# FZD2, Frizzled-2, Homo sapiens [Q14332]

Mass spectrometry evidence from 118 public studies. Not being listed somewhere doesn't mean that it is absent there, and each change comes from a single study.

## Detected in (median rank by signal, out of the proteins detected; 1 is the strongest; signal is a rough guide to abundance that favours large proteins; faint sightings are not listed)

* IMR-90 cells: #900 of 7500 (1 study)
* iPSC-derived astrocytes (Homo sapiens with JC polyomavirus): #2100 of 7600 (1 study)
* iPSC-derived cardioids: #1800 of 4600 (1 study)
* HLE-B3 cells: #1800 of 4600 (1 study)
* OV231 cells: #2300 of 7200 (1 study)
* iPSC-derived cardiomyocytes: #2700 of 8800 (2 studies, 2000 to 3500)
* PEO1 cells: #2300 of 6300 (1 study)
* mesangial cells: #2500 of 6800 (1 study)
* skin fibroblasts: #2700 of 7300 (2 studies, 2400 to 2900)
* iPSC-derived astrocytes: #2600 of 6900 (2 studies, 2300 to 3000)
* SK-OV-3 cells: #2300 of 4900 (1 study)
* A2780 cells: #2800 of 7300 (3 studies, 1600 to 4000)
* iPSC-derived myoblasts: #2700 of 5700 (1 study)
* dermal fibroblasts: #2900 of 6400 (3 studies, 2600 to 4300)
* BJ-5ta cells: #3100 of 6400 (1 study)
* cerebral organoids: #3400 of 7300 (2 studies, 2400 to 4400)
* induced pluripotent stem cells: #3900 of 7900 (4 studies, 2900 to 6000)
* ARPE-19 cells: #4000 of 8300 (1 study)
* neural progenitor cells: #3800 of 7500 (2 studies, 3600 to 4000)
* A549 cells: #3800 of 7400 (8 studies, middle half 3700 to 4600)
* kidney organoids: #2900 of 4200 (1 study)
* LM2 cells: #3800 of 7100 (1 study)
* SNU-423 cells: #3700 of 6600 (1 study)
* OVSAHO cells: #3300 of 5000 (1 study)
* DAOY cells: #4000 of 7000 (1 study)
* HMC3 cells: #4300 of 8100 (2 studies, 2900 to 5600)
* brain organoids (Homo sapiens with Oropouche virus): #3500 of 5200 (1 study)
* A549-ACE2 cells: #3800 of 6300 (1 study)
* midbrain organoids: #3800 of 6300 (1 study)
* OVCAR-3 cells: #4500 of 8700 (2 studies, 2700 to 6400)
* A549-ACE2 cells (Homo sapiens with Severe acute respiratory syndrome coronavirus 2): #3900 of 6300 (1 study)
* KURAMOCHI cells: #3500 of 5100 (1 study)
* MDA-MB-231 cells: #4100 of 7000 (4 studies, 3500 to 5000)
* HEK293 cells: #4200 of 7300 (2 studies, 3700 to 4700)
* SH-SY5Y cells: #4700 of 8900 (4 studies, 3200 to 6400)
* U2OS cells: #4800 of 8700 (3 studies, 3600 to 7000)
* NCI-H292 cells: #4000 of 6000 (1 study)
* OECM-1 cells: #4300 of 6700 (1 study)
* OV81.2 cells: #4500 of 7200 (1 study)
* NCI-H1975 cells: #4700 of 7900 (1 study)
* lentoid bodies: #5000 of 8700 (1 study)
* iPSC-derived midbrain dopaminergic neurons: #4400 of 6800 (2 studies, 4100 to 4700)
* D283 Med cells: #5300 of 9600 (1 study)
* Huh7 cells: #4700 of 7200 (1 study)
* HCT116 cells: #5200 of 8500 (2 studies, 5100 to 5300)
* PC-3 cells: #5500 of 9000 (1 study)
* PANC-1 cells: #5400 of 8400 (1 study)
* GAMG cells: #5100 of 7400 (1 study)
* A431 cells: #5300 of 7900 (1 study)
* BT-20 cells: #5400 of 8100 (1 study)
* HT-1080 cells: #5900 of 8900 (1 study)
* SK-MEL-28 cells: #6600 of 11000 (1 study)
* A549 cells (Homo sapiens with Influenza A virus): #5900 of 8600 (1 study)
* embryoid bodies: #6200 of 9000 (1 study)

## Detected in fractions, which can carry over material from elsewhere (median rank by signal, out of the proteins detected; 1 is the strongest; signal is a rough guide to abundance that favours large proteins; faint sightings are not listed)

* OVCAR-8 cells, cell surface: #150 of 1300 (1 study)
* RS4;11 cells, cell surface: #220 of 2600 (1 study)
* HFFF-TERT fibroblasts, cell surface: #240 of 1900 (2 studies, 230 to 240)
* IMR-90 cells, soluble fraction: #520 of 7100 (1 study)
* REH cells, cell surface: #320 of 2300 (1 study)
* SH-SY5Y cells, cell surface: #450 of 2300 (1 study)
* HaCaT cells, cell surface: #320 of 1100 (1 study)
* IMR-90 cells, insoluble fraction: #860 of 7300 (1 study)
* SUP-B15 cells, cell surface: #550 of 2300 (1 study)
* ARPE-19 cells, early endosomes: #710 of 2600 (1 study)
* SH-SY5Y cells, plasma membrane: #1300 of 4600 (1 study)
* NLF cells, plasma membrane: #1200 of 4300 (1 study)

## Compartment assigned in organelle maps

* plasma membrane: U2OS cells, SGBS preadipocytes

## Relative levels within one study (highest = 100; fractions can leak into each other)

* soft tissue cancer cell lines 100, biliary tract cancer cell lines 89, endometrium cancer cell lines 54, bone cancer cell lines 54, down to haematopoietic and lymphoid cancer cell lines 14
* BT-549 cells 100, HCC1187 cells 71, HCC1937 cells 71, HCC1569 cells 69, down to HCC70 cells 45
* MDA-MB-157 cells 100, CAL-51 cells 89, HCC1143 cells 77, BT-20 cells 71, down to HCC1419 cells 54
* RS4;11 cells cell surface 100, REH cells cell surface 72, SUP-B15 cells cell surface 33, TOM-1 cells cell surface 31, down to EBV B lymphoblastoid cells cell surface 1
* 697 cells 100, RCH-ACV cells 86, LC4-1 cells 86, Kasumi-9 cells 79, down to TALL-104 cells 24
* A2780 cells 100, SK-OV-3 cells 70, OVSAHO cells 34, KURAMOCHI cells 33, down to CaOV3 cells 16

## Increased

* TGS1 knockdown vs control shRNA — human acute myeloid leukaemia cells — 1.6x (n=3)
* osteogenic induction for 14 days vs growth medium (day 0), mock control cells — human ASC/TERT1 adipose-derived mesenchymal stem cells carrying an empty vector — 1.7x (n=3)
* alpha variant SARS-CoV-2 (7 days) vs not infected — human Calu-3 lung adenocarcinoma cells — 1.7x (n=3)
* development group (neonates and infants) vs children and adults — brain microvessels isolated from post-mortem human cortex — 2.8x (n=10)
* embryoid bodies vs iPSCs — embryoid bodies differentiated from human hi12 iPSCs vs human hi12 induced pluripotent stem cells — 2x (n=3)
* gefitinib-resistant HCC827/GR vs parental HCC827 — human HCC827 lung adenocarcinoma cells — 1.6x (n=3)
* chronic heat stress 39 °C for 4 days vs 37 °C, wild type — human HEK293T cells — 1.8x (n=3)
* chronic heat stress 39 °C for 4 days vs 37 °C, Hsp90α knockout — human HEK293T cells — 1.6x (n=3)
* day 34 vs day 22 of differentiation — kidney organoids differentiated from human induced pluripotent stem cells — 2.4x (n=3)
* compound T (48 h) vs DMSO — human LNCaP cells — 1.6x (n=3)
* large cell neuroendocrine carcinoma vs adenocarcinoma — early-stage non-small cell lung cancer tumours — 1.4x (n=10)
* ALKAL2 with lorlatinib vs ALKAL2 alone, 24 h — human NB1 neuroblastoma cells — 1.4x (n=2)
* RMC-7977 (168 h) vs DMSO — human PANC-1 pancreatic cancer cells — 2.6x (n=3)
* doxycycline-induced EWSR1-FLI1 knockdown vs untreated — human RD-ES Ewing sarcoma cells with doxycycline-inducible EWSR1-FLI1 shRNA — 1.8x (n=3)
* day 3 vs day 0 of neuronal induction, 2D culture — human ReNcell neural stem cells differentiated into neurons — 3.6x (n=2)
* day 8 vs day 0 of neuronal induction, 2D culture — human ReNcell neural stem cells differentiated into neurons — 4.2x (n=2)
* day 3 vs day 0 of neuronal induction, 3D culture — human ReNcell neural stem cells differentiated into neurons — 5.2x (n=2)
* day 8 vs day 0 of neuronal induction, 3D culture — human ReNcell neural stem cells differentiated into neurons — 4.6x (n=2)
* day 18 vs day 0 of neuronal induction, 3D culture — human ReNcell neural stem cells differentiated into neurons — 3.7x (n=2)
* DOT1L inhibitor plus EZH2 inhibitor vs DMSO — human SU-DHL-6 diffuse large B cell lymphoma cells — 1.6x (n=4)

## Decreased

* nsp15 H235A EndoU mutant vs wild-type SARS-CoV-2 (72 h) — human stem cell-derived lung alveolar type II epithelial cells — 2.1x (n=3)
* nsp15 K290A EndoU mutant vs wild-type SARS-CoV-2 (72 h) — human stem cell-derived lung alveolar type II epithelial cells — 1.8x (n=3)
* LPS (24 h) vs untreated — differentiated polarized monolayers of human ARPE-19 cells — 1.5x (n=3)
* 5 µM FRB44 vs untreated — patient-derived GNS166 glioma stem cells cultured as adherent neural stem cell cultures — 2x (n=4)
* 5 µM FRB56 vs untreated — patient-derived GNS166 glioma stem cells cultured as adherent neural stem cell cultures — 2.5x (n=4)
* BI03058451 (1 µM, 24 h) vs DMSO — human HEK293 cells — 1.3x (n=3)
* CC-885 (1 µM, 24 h) vs DMSO — human HEK293 cells — 1.4x (n=3)
* COX6B1 knockout vs wild type — human HEK293 cells — 1.7x (n=3)
* HCMV infection (72 h) vs mock, in wild-type cells — human HFF-1 foreskin fibroblasts — 1.6x (n=4)
* vaccinia virus 8 h vs 18 h mock — human HFFF-TERT fibroblasts — 1.3x (n=3)
* vaccinia virus infection (18 h) vs mock — human HFFF-TERT fibroblasts, cell-surface glycoprotein enrichment — 1.8x (n=2)
* hydrogen peroxide (2 h, lysed 24 h later) vs untreated — proliferative early-passage human IMR90 lung fibroblasts — 1.9x (n=3)
* Ngn2-induced neurons (18 days) vs hiPSCs — human hiPSC-derived Ngn2-induced neurons vs human hiPSCs — 6.2x (n=2)
* day 7 of neuronal induction vs undifferentiated iPSCs — human iPSC-derived cells carrying doxycycline-inducible NGN2, cultured feeder-free — 3.8x (n=3)
* day 14 of neuronal induction vs undifferentiated iPSCs — human iPSC-derived cells carrying doxycycline-inducible NGN2, cultured feeder-free — 2.4x (n=3)
* iPSC 201B7 vs parental dermal fibroblasts — human induced pluripotent stem cells 201B7 vs human dermal fibroblasts HDF1388 in culture — 1.8x (n=3)
* MYC-CCNT1 modRNA vs mock transfection, 48 h — human pluripotent stem cell-derived 2D cardiomyocytes — 2.6x
* day 17 of differentiation vs day 0 — human induced pluripotent stem cells differentiated into keratinocytes in culture — 4x (n=5)
* day 4 of differentiation vs day 0 iPSCs — human Ff-I01 iPSCs differentiated into hepatocyte-like cells in 2D culture — 1.8x (n=2)
* day 7 of differentiation vs day 0 iPSCs — human Ff-I01 iPSCs differentiated into hepatocyte-like cells in 2D culture — 2x (n=3)
* day 9 of differentiation vs day 0 iPSCs — human Ff-I01 iPSCs differentiated into hepatocyte-like cells in 2D culture — 3.2x (n=3)
* day 11 of differentiation vs day 0 iPSCs — human Ff-I01 iPSCs differentiated into hepatocyte-like cells in 2D culture — 3.5x (n=3)
* day 21 of differentiation vs day 0 iPSCs — human Ff-I01 iPSCs differentiated into hepatocyte-like cells in 2D culture — 2x (n=3)
* erdafitinib-resistant vs parental — human JMSU1 bladder cancer cells — 4.9x (n=3)
* CASP3 shRNA vs scrambled shRNA, 3 days after transduction — human MDA-MB-231 breast cancer cells — 1.3x (n=2)
* 100 nM crenolanib vs DMSO control — extracellular vesicles secreted by human MOLM-14 acute myeloid leukemia cells — 1.6x (n=3)
* 10 nM crenolanib plus 50 nM HPI-1 vs DMSO control — extracellular vesicles secreted by human MOLM-14 acute myeloid leukemia cells — 1.5x (n=3)
* 5 uM brequinar (7 days) vs DMSO — human PaTu-8902 pancreatic cancer cells — 1.5x (n=3)
* compound T (48 h) vs DMSO — human PC3 cells — 1.7x (n=3)
* palbociclib alone (enlarged) vs palbociclib plus Torin1 for 6 days — human RPE1 cells arrested in G1 with palbociclib — 1.3x (n=3)
* 10 µM TBBPA vs DMSO (8 days) — in vitro differentiated human SGBS adipocytes — 2.8x (n=4)
* 10 µM TBBPS vs DMSO (8 days) — in vitro differentiated human SGBS adipocytes — 1.5x (n=4)
* 10 µM TCBPA vs DMSO (8 days) — in vitro differentiated human SGBS adipocytes — 2.1x (n=4)
* differentiation for 10 days vs undifferentiated, wild type — human SH-SY5Y neuroblastoma cells — 2.5x (n=3)
* temozolomide for 6 days vs untreated — human U251 glioblastoma cells under continuous temozolomide treatment — 1.7x (n=5)

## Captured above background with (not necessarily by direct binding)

* HA-calnexin pull-down vs HA tag alone, mock-infected — anti-HA pull-downs from human A549 cells constitutively expressing HA-tagged proteins — quantified only in CNX mock (n=4)
* anti-PD-L1 proximity biotinylation pull-down vs IgG1 isotype control — streptavidin pull-downs of surface proximity-biotinylated proteins from human BLM melanoma cells — 5.2x (n=3)
* biotinylated glycoproteins vs non-biotinylated background, TECPR2 mutant cells — cell surface of human 293T cells — 45x (n=4)

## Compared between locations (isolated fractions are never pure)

* extracellular vesicle fraction vs soluble factor fraction — serum-free conditioned medium of human MRC5 lung fibroblasts — quantified only in EV fraction (n=5)
* RS4;11 B-ALL cells vs EBV B lymphoblastoid cells — Homo sapiens cell surface — 150x higher (n=3)